## Rattus norvegicus Mcpt10, Granzyme-like protein 2

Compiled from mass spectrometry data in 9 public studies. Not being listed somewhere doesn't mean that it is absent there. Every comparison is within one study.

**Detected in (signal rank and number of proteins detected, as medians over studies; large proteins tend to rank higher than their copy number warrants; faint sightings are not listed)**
* bronchoalveolar lavage fluid | #200 of 470 (1 study)
* lung | #1300 of 6400 (2 studies, 780 to 1800)
* spinal cord | #2800 of 7100 (1 study)
* spleen | #1800 of 2600 (1 study)
* liver | #2400 of 3500 (4 studies, 1400 to 4900)

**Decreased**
* pregnancy (day 18 of gestation) vs non-pregnant — liver of adult female Wistar rats — 1.6-fold (n=7)
* ZSF1 obese HFpEF vs WKY control — liver of rats — 2.2-fold (n=5)

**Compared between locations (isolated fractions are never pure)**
* defect callus with scaffold vs contralateral bone, non-diabetic rats, 21 days — femoral bone tissue of rats — 3.1-fold lower (n=4)
* defect callus with scaffold vs contralateral bone, diabetic rats, 21 days — femoral bone tissue of rats — 2.2-fold lower (n=4)